# Danio rerio Protein DPCD (dpcd) [Q0P448]

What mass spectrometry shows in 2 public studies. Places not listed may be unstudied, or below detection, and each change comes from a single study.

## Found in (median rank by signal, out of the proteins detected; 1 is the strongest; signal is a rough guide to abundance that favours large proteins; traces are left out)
• PAC2 cells: no. 1700 of 6400 (1 study)
• embryo: no. 4300 of 7700 (1 study)

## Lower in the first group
• day 28 (late stationary phase) vs day 4 (early exponential phase), in zebrafish PAC2 embryonic cell line cultured cells: 1.6× (n=3)